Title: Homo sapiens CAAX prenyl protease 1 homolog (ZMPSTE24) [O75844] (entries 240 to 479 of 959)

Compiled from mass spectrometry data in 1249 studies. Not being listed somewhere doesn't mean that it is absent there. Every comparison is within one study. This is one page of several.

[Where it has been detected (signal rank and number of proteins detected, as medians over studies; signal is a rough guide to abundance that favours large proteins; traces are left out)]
• brain endothelial cells	rank 1700 of 8500 (1 study)
• NCI-H660 cells	rank 1800 of 9500 (1 study)
• PC-3 and PC-3M cells	rank 930 of 2600 (1 study)
• HT-29 cells	rank 1500 of 7100 (6 studies, 340 to 2100)
• D283 Med cells	rank 1800 of 9600 (1 study)
• HFFF-TERT fibroblasts (Homo sapiens with Human betaherpesvirus 5)	rank 1500 of 7000 (2 studies, 1300 to 1700)
• Panc-1 cells	rank 1400 of 5900 (7 studies, 500 to 2200)
• giant cell tumor of bone cells	rank 1500 of 7000 (1 study)
• SK-N-BE(2) cells (Homo sapiens with Human alphaherpesvirus 3)	rank 1400 of 5600 (1 study)
• DLD-1 cells	rank 1200 of 4200 (8 studies, middle half 1000 to 1600)
• skin fibroblasts	rank 1200 of 4100 (9 studies, middle half 1100 to 1300)
• NCI-H23 cells	rank 1400 of 6100 (2 studies, 1200 to 1600)
• aortic endothelial cells	rank 1400 of 6100 (2 studies, 1300 to 1600)
• PLB-985 cells	rank 1400 of 5900 (1 study)
• RT-112 cells	rank 930 of 2600 (1 study)
• HepAD38 cells	rank 1200 of 4400 (1 study)
• OV81.2 cells	rank 1600 of 7200 (1 study)
• MDA-MB-231 cells	rank 1200 of 4500 (35 studies, middle half 1000 to 1500)
• peripheral blood mononuclear cells	rank 1400 of 6100 (4 studies, 1000 to 1500)
• tumor pericytes	rank 1400 of 5600 (1 study)
• OE19 cells	rank 1100 of 3200 (1 study)
• prostate tumor orthograft (Homo sapiens with Mus musculus)	rank 1000 of 3000 (1 study)
• renal proximal tubular epithelial cells	rank 1600 of 7500 (1 study)
• SIG-M5 cells	rank 1400 of 5800 (1 study)
• peripheral blood AML blasts	rank 1400 of 5500 (1 study)
• retinal pigment epithelium	rank 1600 of 7100 (1 study)
• HBLAK cells	rank 920 of 2400 (1 study)
• MCF-7 cells	rank 1300 of 4600 (30 studies, middle half 900 to 1900)
• LX-2 cells	rank 1600 of 7300 (2 studies, 1300 to 1900)
• LPS141 cells	rank 1500 of 6600 (1 study)
• A549 cells	rank 1500 of 6300 (27 studies, middle half 1100 to 1900)
• U1 cells (Homo sapiens with Human immunodeficiency virus 1)	rank 1500 of 6400 (1 study)
• PNT1A cells	rank 1400 of 5300 (1 study)
• trophectoderm-like cells	rank 1800 of 8600 (1 study)
• hepatic progenitor cells	rank 1100 of 3400 (1 study)
• renal proximal tubular epithelial cells (Homo sapiens with BK polyomavirus)	rank 1600 of 7500 (1 study)
• T47D cells	rank 1200 of 3800 (7 studies, 800 to 1500)
• C-28/I2 cells	rank 1200 of 3800 (1 study)
• iPSC-derived neural cells	rank 1700 of 8300 (1 study)
• 1411H cells	rank 870 of 2100 (1 study)
• mature monocyte-derived dendritic cells (Homo sapiens with human herpesvirus 2)	rank 1200 of 3800 (1 study)
• pancreatic tumor	rank 1700 of 7600 (3 studies, 1300 to 2000)
• BE(2)-C cells	rank 1700 of 7400 (1 study)
• dermal lymphatic endothelial cells	rank 1300 of 4600 (1 study)
• EGI-1 cells	rank 1500 of 5800 (1 study)
• olfactory neuroepithelial cells	rank 1000 of 2900 (1 study)
• HPAC cells	rank 1300 of 4300 (2 studies, 1000 to 1500)
• U251 cells	rank 1400 of 5400 (3 studies, 1400 to 1700)
• Expi293F cells	rank 1100 of 3400 (1 study)
• granulosa cells	rank 1200 of 4000 (4 studies, 710 to 1700)
• U937 cells	rank 1400 of 5400 (6 studies, 1100 to 2000)
• WaGa cells (Homo sapiens with Merkel cell polyomavirus)	rank 1200 of 4200 (1 study)
• neuroblastoma cells	rank 1200 of 3800 (1 study)
• SH-SY5Y cells	rank 1700 of 7300 (14 studies, middle half 1400 to 1800)
• A375 cells	rank 1500 of 5900 (14 studies, middle half 1200 to 2100)
• JJN-3 cells	rank 1800 of 8400 (1 study)
• LGG275 astrocytoma cells	rank 1400 of 5300 (1 study)
• SCaBER cells	rank 1400 of 5400 (1 study)
• HEL92.1.7 cells	rank 1500 of 5800 (1 study)
• MM.1S cells	rank 1400 of 5400 (7 studies, 700 to 1900)
• HUVEC	rank 1500 of 6300 (6 studies, 1200 to 2900)
• RKO cells	rank 1600 of 6500 (6 studies, 540 to 2300)
• SKM-1 cells	rank 1500 of 6000 (1 study)
• KMS-34 cells	rank 1300 of 4700 (1 study)
• iPSC-derived endothelial cells	rank 1600 of 6700 (1 study)
• CHLA-266 cells	rank 1000 of 2700 (1 study)
• HUVEC-CS cells	rank 1500 of 5900 (1 study)
• SEM cells	rank 1800 of 8100 (1 study)
• RPMI-8226 cells	rank 1500 of 6200 (2 studies, 1100 to 2000)
• HCT116 cells	rank 1500 of 5400 (31 studies, middle half 1100 to 1800)
• meibomian gland carcinoma cells	rank 1200 of 3800 (1 study)
• nasal mucosa	rank 1200 of 4000 (1 study)
• KG-1 cells	rank 1500 of 6000 (1 study)
• KG-1a cells	rank 1500 of 6000 (1 study)
• right atrial appendage	rank 1200 of 3900 (1 study)
• HEK293T cells	rank 1500 of 5500 (41 studies, middle half 1100 to 1800)
• myocardium	rank 1500 of 6000 (1 study)
• MelJuSo cells	rank 1400 of 5000 (2 studies, 1000 to 1800)
• CD4+ T cells	rank 1800 of 7700 (2 studies, 640 to 2900)
• MM6 cells	rank 1500 of 5900 (1 study)
• N/TERT keratinocytes	rank 1400 of 4700 (1 study)
• iPSC-derived neuronal cells	rank 1800 of 7600 (1 study)
• low-density neutrophils	rank 1200 of 3200 (1 study)
• thrombus	rank 700 of 1200 (1 study)
• Hep3B2.1-7 cells	rank 1600 of 6600 (1 study)
• patient-derived tumoroids	rank 1600 of 6600 (1 study)
• QH cells	rank 1200 of 3500 (1 study)
• BxPC-3 cells	rank 1200 of 3300 (3 studies, 1200 to 1500)
• HFF-1 cells	rank 1400 of 4700 (4 studies, 1100 to 2300)
• Kasumi-1 cells	rank 1500 of 5200 (2 studies)
• pancreatic ductal adenocarcinoma cells	rank 770 of 1400 (1 study)
• OCI-AML3 cells	rank 1500 of 5100 (2 studies, 1200 to 1700)
• induced pluripotent stem cells	rank 1800 of 7500 (16 studies, middle half 1700 to 2100)
• iPSC-derived cardiomyocyte differentiation culture	rank 1400 of 4400 (1 study)
• pancreatic neuroendocrine neoplasm	rank 1700 of 7000 (1 study)
• acute myeloid leukemia cells	rank 1300 of 4300 (1 study)
• PL-21 cells	rank 1600 of 5700 (1 study)
• keratinocytes	rank 1300 of 4100 (6 studies, 830 to 2200)
• Tig120 fibroblasts	rank 1200 of 3500 (1 study)
• bronchial epithelial cells	rank 1300 of 3700 (3 studies, 1200 to 1600)
• HaCaT cells	rank 1600 of 5800 (5 studies, 660 to 2400)
• C3A cells	rank 1200 of 3400 (1 study)
• neural progenitor cells	rank 1800 of 7300 (3 studies, 1600 to 2100)
• 1BR3-hTERT cells	rank 1800 of 7400 (1 study)
• diffuse intrinsic pontine glioma cells	rank 1200 of 3300 (1 study)
• HGEK-16 gingival keratinocytes (Homo sapiens with Aggregatibacter aphrophilus)	rank 1200 of 3300 (1 study)
• HFFF-TERT fibroblasts (Homo sapiens with Vaccinia virus)	rank 1700 of 6900 (2 studies, 1700 to 1800)
• SK-HEP-1 cells	rank 1300 of 3600 (1 study)
• HSC-6 cells	rank 1200 of 3200 (1 study)
• SK-MEL-2 cells	rank 1700 of 6600 (1 study)
• carotid atherosclerotic plaque	rank 1400 of 4400 (1 study)
• coronary artery smooth muscle cells	rank 1200 of 3600 (2 studies, 1100 to 1400)
• VM-Cub-1 cells	rank 1000 of 2400 (1 study)
• SNU-C5 cells (Homo sapiens with Escherichia coli)	rank 2000 of 9100 (1 study)
• SCC13 cells	rank 1400 of 4400 (1 study)
• IMR-32 cells	rank 1200 of 3200 (1 study)
• HLE-B3 cells	rank 1400 of 4600 (1 study)
• placental villi (Homo sapiens with Zika virus)	rank 1200 of 3200 (1 study)
• bronchial epithelial cells (Homo sapiens with Severe acute respiratory syndrome coronavirus 2)	rank 1500 of 5400 (1 study)
• pleura	rank 1600 of 5500 (1 study)
• embryonic stem cells	rank 1800 of 7200 (5 studies, 980 to 2300)
• HGEK-16 gingival keratinocytes (Homo sapiens with Aggregatibacter actinomycetemcomitans)	rank 1200 of 3300 (1 study)
• NCI-H2030 cells	rank 1600 of 5600 (2 studies, 1100 to 2100)
• HT-1080 cells	rank 1500 of 5000 (5 studies, 1000 to 2400)
• SNU-423 cells	rank 1700 of 6600 (1 study)
• bronchial epithelial cells (Homo sapiens with Severe acute respiratory syndrome-related coronavirus)	rank 1600 of 5400 (1 study)
• Ishikawa cells	rank 1600 of 5400 (2 studies, 1500 to 1700)
• thoracic aorta	rank 1800 of 6800 (1 study)
• EOL-1 cells	rank 1600 of 5900 (1 study)
• fibroblasts (Homo sapiens with Murine respirovirus)	rank 1800 of 7300 (1 study)
• lung microvascular endothelial cells	rank 1400 of 4600 (1 study)
• ovarian clear cell carcinoma cells	rank 1700 of 6100 (1 study)
• SW480 and SW620 cells	rank 1300 of 3700 (1 study)
• cytotrophoblast progenitor cells	rank 1200 of 2900 (1 study)
• pancreatic stellate cells	rank 1400 of 4200 (1 study)
• LNCaP-abl cells	rank 930 of 1900 (1 study)
• iPSC-derived neurons	rank 1800 of 6800 (6 studies, 1200 to 4900)
• pancreas	rank 1700 of 6200 (3 studies, 1400 to 2200)
• HFFF-TERT fibroblasts	rank 1800 of 6900 (2 studies)
• placental villi	rank 1200 of 3200 (1 study)
• DAOY cells	rank 1700 of 5900 (2 studies, 1400 to 1900)
• primary hepatocytes	rank 1600 of 5400 (2 studies)
• A549 cells (Homo sapiens with Influenza B virus)	rank 1600 of 5300 (1 study)
• epidermis	rank 940 of 1900 (1 study)
• iPSC-derived microglia	rank 1500 of 4800 (4 studies, 1400 to 1600)
• ERα-CALUX cells	rank 1500 of 4700 (1 study)
• Caco-2 cells	rank 1500 of 4900 (6 studies, 1000 to 2300)
• colon goblet cells	rank 1800 of 6800 (1 study)
• skin tumor	rank 1800 of 6500 (1 study)
• synovial membrane	rank 1800 of 7000 (1 study)
• synovial fibroblasts	rank 1700 of 6000 (1 study)
• iPSC-derived cardiomyocytes	rank 1700 of 6200 (5 studies, 1500 to 1900)
• BT12 cells	rank 1100 of 2400 (1 study)
• sonicate fluid	rank 1200 of 2700 (1 study)
• iPSC-derived retinal pigment epithelium	rank 1900 of 7600 (1 study)
• Ramos cells	rank 1500 of 4500 (5 studies, 1100 to 3100)
• WI-38 cells	rank 1100 of 2500 (1 study)
• MV4-11 cells	rank 1800 of 6300 (6 studies, 1100 to 2300)
• endothelial cells	rank 1100 of 2700 (2 studies, 390 to 1900)
• HGEK-16 gingival keratinocytes	rank 1200 of 3100 (1 study)
• monocytes (Homo sapiens with Zika virus)	rank 1200 of 2800 (1 study)
• OCI-AML5 cells	rank 1700 of 5900 (1 study)
• umbilical vein endothelial cells	rank 1700 of 5600 (4 studies, 1400 to 2500)
• SNU-C5 cells	rank 2000 of 8000 (1 study)
• MOLM-13 cells	rank 1700 of 5800 (3 studies, 1300 to 2000)
• iPSC-derived macrophages	rank 1500 of 4500 (4 studies, 1300 to 1800)
• pancreatic duct-like organoids	rank 1600 of 5200 (2 studies, 910 to 2300)
• kidney organoids	rank 1500 of 4200 (1 study)
• SU-DIPGXIII cells	rank 1200 of 2600 (1 study)
• enteroids	rank 1800 of 6300 (1 study)
• intestinal epithelial cell monolayers	rank 1700 of 5500 (1 study)
• K029A cells	rank 1900 of 6600 (1 study)
• lung adenocarcinoma cells	rank 1900 of 7100 (2 studies, 1400 to 2400)
• BEAS-2B cells	rank 1600 of 5100 (2 studies, 1400 to 1900)
• SD-1 cells	rank 1700 of 5700 (1 study)
• CD34+ bone marrow cells	rank 1500 of 4100 (1 study)
• HD-MB03 cells	rank 1500 of 4300 (2 studies, 1400 to 1700)
• RERF-LC-KJ cells	rank 1300 of 3300 (1 study)
• AML cells	rank 1800 of 5800 (4 studies, 1300 to 2500)
• heart left ventricle	rank 1900 of 6800 (2 studies)
• ovarian tumor	rank 2000 of 7300 (3 studies, 1700 to 2400)
• H4 neuroglioma cells	rank 1400 of 3500 (1 study)
• intermediate monocytes	rank 1500 of 4100 (1 study)
• mitral valve	rank 1300 of 3000 (1 study)
• prefrontal cortex	rank 2200 of 8500 (1 study)
• UM-UC-3 cells	rank 1500 of 4100 (2 studies, 1200 to 1800)
• K562 cells	rank 1800 of 5900 (21 studies, middle half 1300 to 2200)
• HBEC3-KT cells	rank 1600 of 4600 (1 study)
• SK-OV-3 cells	rank 1500 of 3900 (2 studies, 1400 to 1500)
• leukemic stem/progenitor cells	rank 2100 of 7800 (1 study)
• liver metastasis	rank 2000 of 7000 (1 study)
• LN-18 cells	rank 1100 of 2300 (1 study)
• NCI-H1975 cells	rank 1700 of 5500 (2 studies, 1600 to 1900)
• MRC-5 cells (Homo sapiens with Simian adenovirus Y25 with Severe acute respiratory syndrome coronavirus 2)	rank 1800 of 5900 (1 study)
• CD8+ T cells	rank 1300 of 2900 (1 study)
• SKOV3-IP1 cells	rank 1900 of 6300 (1 study)
• A549-ACE2 cells (Homo sapiens with Severe acute respiratory syndrome-related coronavirus)	rank 1800 of 5700 (1 study)
• trophoblast stem cells	rank 1700 of 5200 (2 studies, 920 to 2500)
• adipocytes	rank 1300 of 3000 (1 study)
• jejunal enterocytes	rank 1900 of 6200 (1 study)
• BeWo b30 cells	rank 1500 of 4000 (1 study)
• ovarian carcinoma	rank 1600 of 4400 (1 study)
• NBL-S cells	rank 1500 of 3900 (1 study)
• 2102Ep cells	rank 1400 of 3200 (1 study)
• colon	rank 1600 of 4400 (5 studies, 1200 to 2200)
• neuroepithelial stem cells	rank 1400 of 3200 (1 study)
• microglia	rank 2100 of 7200 (1 study)
• heart	rank 1600 of 4200 (1 study)
• 786-O cells	rank 1100 of 2200 (1 study)
• AC16 cells (Homo sapiens with Severe acute respiratory syndrome coronavirus 2)	rank 1600 of 4400 (1 study)
• PEER cells	rank 1400 of 3400 (1 study)
• lentoid bodies	rank 2300 of 8700 (1 study)
• HCCLM3 cells	rank 1900 of 5800 (1 study)
• Huh7 cells (Homo sapiens with Dengue virus)	rank 1000 of 1800 (1 study)
• AsPC-1 cells	rank 1700 of 4600 (2 studies, 1600 to 1700)
• skin organoid epidermis	rank 2100 of 7100 (1 study)
• cardiac fibroblasts	rank 1400 of 3200 (2 studies, 1300 to 1500)
• CHME3 cells	rank 1500 of 3800 (1 study)
• Ewing sarcoma xenograft tumors (Homo sapiens with Mus musculus)	rank 1800 of 5600 (1 study)
• myospheres	rank 1200 of 2500 (1 study)
• HMC3 cells	rank 2200 of 8100 (2 studies, 1700 to 2800)
• ML-2 cells	rank 1900 of 5800 (1 study)
• esophagus	rank 1900 of 5800 (3 studies, 890 to 3500)
• SK-MEL-239 cells	rank 1700 of 4700 (1 study)
• iPSC-derived myoblasts	rank 1900 of 5700 (1 study)
• NB4 cells	rank 1700 of 4900 (2 studies, 1700 to 1800)
• RPE1 cells	rank 1700 of 4600 (3 studies, 1600 to 2000)
• HFF cells infected with parasites (Toxoplasma gondii with Homo sapiens)	rank 1600 of 4000 (1 study)
• hTERT-BJ-5ta fibroblasts	rank 1200 of 2300 (1 study)
• HFF-1 cells (Homo sapiens with Monkeypox virus)	rank 1400 of 3000 (1 study)
• olfactory mucosa	rank 1400 of 3300 (1 study)
• H460 cells	rank 1700 of 4800 (2 studies, 1400 to 2000)
• Ewing sarcoma cells	rank 2100 of 7300 (1 study)
• trophectoderm stem cells	rank 1400 of 3000 (1 study)
• T2 cells	rank 1700 of 4700 (1 study)
• ECRF24 cells	rank 1500 of 3300 (1 study)
• MRC-5 cells	rank 1700 of 4700 (2 studies, 1600 to 1900)
• GSC456 glioblastoma stem cells	rank 2100 of 7000 (1 study)
• MUTZ-3 cells	rank 1600 of 4200 (1 study)
• A549 cells (Homo sapiens with Simian adenovirus Y25 with Severe acute respiratory syndrome coronavirus 2)	rank 2000 of 6400 (1 study)